Sarcolemmal membrane-associated protein (Slmap), Mus musculus [Q3URD3] (entries 1 to 158 of 316)

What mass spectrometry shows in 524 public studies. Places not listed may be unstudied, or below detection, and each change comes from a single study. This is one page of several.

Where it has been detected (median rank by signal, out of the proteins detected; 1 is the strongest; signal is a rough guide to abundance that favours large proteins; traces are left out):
intestinal smooth muscle	no. 19 of 960 (1 study)
aortic root	no. 82 of 2400 (1 study)
aortic arch	no. 120 of 1700 (3 studies, 120 to 260)
thoracic aorta	no. 200 of 4400 (2 studies, 180 to 220)
aorta	no. 180 of 2800 (6 studies, 75 to 260)
superior mesenteric artery	no. 170 of 2400 (1 study)
middle cerebral artery	no. 130 of 1100 (1 study)
diaphragm	no. 350 of 6100 (1 study)
stomach	no. 540 of 7700 (3 studies, 510 to 550)
muscle-tendon junction	no. 370 of 3400 (1 study)
small mesenteric artery	no. 220 of 1100 (1 study)
cardiac outflow tract	no. 550 of 6200 (1 study)
retina	no. 410 of 3100 (15 studies, middle half 260 to 630)
left ventricle	no. 510 of 4700 (6 studies, 470 to 670)
intestinal crypt (Paneth cell-enriched)	no. 240 of 1000 (1 study)
colon epithelium (Mus musculus with Citrobacter rodentium)	no. 600 of 6300 (1 study)
soleus muscle	no. 400 of 2700 (9 studies, middle half 290 to 510)
MIN6 cells	no. 730 of 8300 (1 study)
flexor digitorum brevis muscle	no. 330 of 1700 (1 study)
large intestine	no. 720 of 7300 (1 study)
left atrium	no. 640 of 5300 (2 studies, 540 to 740)
intestine	no. 690 of 6000 (4 studies, 540 to 1400)
cardiomyocytes	no. 670 of 5500 (3 studies, 180 to 720)
skeletal muscle fibers	no. 380 of 1700 (2 studies, 230 to 540)
right ventricle	no. 690 of 4800 (4 studies, 480 to 730)
heart left ventricle	no. 470 of 2200 (7 studies, 240 to 960)
jejunum	no. 680 of 4500 (4 studies, 470 to 2700)
colon	no. 590 of 3300 (12 studies, middle half 400 to 700)
heart	no. 600 of 3400 (35 studies, middle half 420 to 750)
quadriceps muscle	no. 580 of 3100 (3 studies, 400 to 700)
cecum	no. 670 of 4200 (1 study)
colon epithelial cells	no. 860 of 6800 (3 studies, 780 to 1200)
glomeruli	no. 1100 of 9700 (1 study)
right atrium	no. 820 of 5500 (2 studies, 540 to 1100)
cecal submucosal edema	no. 510 of 2100 (1 study)
neural retina	no. 890 of 6200 (2 studies, 630 to 1200)
spinal cord macrophages	no. 1000 of 8400 (1 study)
testis	no. 860 of 5500 (8 studies, middle half 380 to 1000)
heart infarct border zone	no. 680 of 2900 (1 study)
fibroblasts	no. 1100 of 7900 (1 study)
intestinal crypts	no. 810 of 3800 (2 studies, 640 to 970)
small intestine	no. 1000 of 6000 (2 studies, 990 to 1100)
circle of Willis	no. 860 of 4000 (1 study)
liver sinusoidal endothelial cells	no. 1100 of 6500 (1 study)
microglia	no. 1100 of 6100 (8 studies, middle half 550 to 1600)
skeletal muscle	no. 880 of 3600 (13 studies, middle half 600 to 1300)
ileum	no. 590 of 1600 (3 studies, 310 to 1700)
forebrain	no. 1300 of 7600 (1 study)
gastric epithelial cells	no. 1000 of 4400 (1 study)
mesangial cells	no. 930 of 3500 (1 study)
colon (Mus musculus with Citrobacter rodentium)	no. 1100 of 4700 (1 study)
thalamus	no. 1600 of 8800 (1 study)
intestinal villus	no. 540 of 1000 (1 study)
distal colon	no. 1300 of 6000 (1 study)
peritoneal mast cells	no. 1200 of 4700 (1 study)
subcutaneous adipose tissue	no. 1600 of 8700 (1 study)
extensor digitorum longus muscle	no. 1000 of 3400 (2 studies, 490 to 1500)
lung fibroblasts	no. 1500 of 7100 (1 study)
ML-1 cells	no. 1500 of 7000 (1 study)
tibialis anterior muscle	no. 970 of 3000 (1 study)
tendon	no. 1100 of 3600 (1 study)
muscle	no. 1100 of 3500 (2 studies, 920 to 1200)
ileum (Mus musculus with Schistosoma mansoni)	no. 610 of 1100 (1 study)
ovary	no. 1600 of 6900 (2 studies, 1100 to 2100)
hepatoma cells	no. 1800 of 8600 (1 study)
kidney glomerulus	no. 1900 of 8800 (1 study)
alveolar type 2 cells	no. 1200 of 3700 (1 study)
podocytes	no. 1800 of 7400 (1 study)
prostate	no. 1200 of 3100 (2 studies)
paw skin	no. 1800 of 6900 (2 studies, 880 to 2800)
Th17 cells	no. 1700 of 6000 (1 study)
glomerulus	no. 1600 of 5100 (4 studies, 980 to 2300)
gastrocnemius muscle	no. 1500 of 4100 (3 studies, 720 to 1600)
liver endothelial cells	no. 1500 of 4100 (1 study)
lung neutrophils	no. 1500 of 4000 (2 studies, 1200 to 1700)
proximal colon	no. 1800 of 5900 (1 study)
GT1-7 cells	no. 1600 of 4200 (1 study)
LLC cells	no. 1800 of 5500 (1 study)
E0771 cells	no. 1900 of 6000 (1 study)
B16-F10 cells	no. 2100 of 7400 (1 study)
brain endothelial cells	no. 1600 of 4300 (5 studies, 1300 to 2800)
striatum	no. 1900 of 5700 (7 studies, 590 to 2900)
lymph node T cells	no. 2100 of 7000 (1 study)
fetal liver HSPCs	no. 1500 of 3800 (1 study)
hepatocytes	no. 2000 of 6600 (3 studies, 1600 to 2100)
cortical thymic epithelial cells	no. 1400 of 2900 (1 study)
spleen	no. 2200 of 7500 (9 studies, middle half 2100 to 2400)
glomerular endothelial cells	no. 1600 of 4000 (1 study)
forebrain excitatory neurons	no. 1800 of 4700 (1 study)
cerebral cortex	no. 2100 of 6600 (9 studies, middle half 1700 to 2800)
mini-oocytes	no. 2100 of 6000 (1 study)
mast cells	no. 2200 of 6600 (1 study)
intestinal organoids	no. 2000 of 5300 (2 studies, 1200 to 2700)
B16 cells	no. 2000 of 5600 (1 study)
spermatocytes	no. 2300 of 7000 (1 study)
cultured hippocampal neurons	no. 1800 of 4400 (1 study)
bone marrow	no. 2400 of 7600 (2 studies, 1400 to 3500)
liver	no. 2000 of 5200 (68 studies, middle half 1600 to 2400)
visceral adipose tissue	no. 2300 of 6300 (2 studies, 1900 to 2600)
oocytes	no. 1300 of 2000 (1 study)
lung	no. 2200 of 5700 (18 studies, middle half 1300 to 2500)
marginal zone B cells	no. 2100 of 4900 (1 study)
dorsal root ganglion	no. 2600 of 7900 (3 studies, 960 to 3100)
splenic marginal zone B cells	no. 2100 of 4900 (1 study)
embryonic fibroblasts	no. 2400 of 6500 (17 studies, middle half 1900 to 3300)
cortical neurons (Mus musculus with West Nile virus)	no. 2100 of 4800 (1 study)
lung adenocarcinoma cells	no. 2200 of 5500 (1 study)
thymus	no. 2700 of 7900 (2 studies, 1300 to 4100)
small intestine epithelium	no. 2000 of 4200 (2 studies, 1500 to 2400)
intestinal epithelial cells	no. 2600 of 7300 (1 study)
frontal cortex	no. 2300 of 5400 (2 studies, 1800 to 2800)
brain	no. 2400 of 5900 (31 studies, middle half 1800 to 3100)
epididymal white adipose tissue	no. 2300 of 5500 (4 studies, 520 to 3000)
Y1 cells	no. 1800 of 3400 (1 study)
gonadal adipose tissue	no. 2500 of 6400 (1 study)
embryo head	no. 2700 of 7400 (1 study)
full-grown oocytes	no. 2100 of 4200 (1 study)
sublingual gland	no. 2000 of 3900 (1 study)
tail tendon	no. 1600 of 2300 (1 study)
B cells	no. 2500 of 6000 (3 studies, 2200 to 3900)
gonadal white adipocytes	no. 2800 of 7600 (1 study)
sciatic nerve	no. 2700 of 6700 (4 studies, 2000 to 3000)
peritoneal exudate cells	no. 2200 of 4700 (1 study)
prefrontal cortex	no. 2400 of 5600 (4 studies, 1900 to 3200)
cortical GFP-negative cells	no. 2100 of 3900 (2 studies, 1700 to 2400)
Paneth cells (Mus musculus with Salmonella enterica)	no. 2200 of 4600 (1 study)
nucleus pulposus	no. 2200 of 4300 (1 study)
bone marrow-derived macrophages	no. 2700 of 6300 (6 studies, 1600 to 4100)
hippocampal CA pyramidal cell layer	no. 2100 of 3800 (1 study)
submandibular gland	no. 2100 of 3900 (1 study)
hippocampus	no. 2400 of 5100 (24 studies, middle half 1800 to 3100)
C2C12 cells	no. 2900 of 7200 (1 study)
tenocytes	no. 2700 of 6200 (1 study)
NIH-3T3 cells	no. 2700 of 6200 (4 studies, 440 to 4100)
mixed forebrain culture	no. 2000 of 3300 (1 study)
Paneth cells	no. 2300 of 4600 (1 study)
bone marrow neutrophils	no. 2200 of 4100 (2 studies, 1800 to 2600)
spermatogonia	no. 2700 of 5900 (2 studies, 2200 to 3100)
brown adipose tissue	no. 2600 of 5600 (6 studies, 700 to 3200)
skin	no. 2600 of 5400 (2 studies, 1600 to 3500)
round spermatids	no. 2800 of 6100 (2 studies, 2600 to 3000)
hypothalamus	no. 3000 of 7100 (3 studies, 2300 to 3800)
midbrain	no. 2500 of 5100 (1 study)
naive CD8+ T cells	no. 2400 of 4700 (2 studies, 1600 to 3300)
cytotoxic T cells	no. 2900 of 6300 (2 studies, 1500 to 4300)
bone marrow inflammatory monocytes	no. 3000 of 6700 (1 study)
pancreatic islets	no. 3100 of 7200 (4 studies, 2600 to 3800)
Th2 cells	no. 3100 of 7200 (2 studies, 2400 to 3800)
kidney	no. 2800 of 5800 (17 studies, middle half 2700 to 3300)
dentate gyrus	no. 2500 of 4700 (1 study)
inhibitory forebrain neurons	no. 2300 of 3800 (1 study)
adipose tissue	no. 3000 of 6500 (1 study)
CD4+ T cells	no. 3200 of 7200 (4 studies, 2700 to 5100)
activated CD4+ T cells	no. 2600 of 4600 (2 studies, 2200 to 3000)
KPK cells	no. 2300 of 3700 (1 study)
peritoneal macrophages	no. 3200 of 6800 (1 study)
sperm	no. 2600 of 4600 (2 studies, 2400 to 2800)
pericytes	no. 2800 of 5000 (1 study)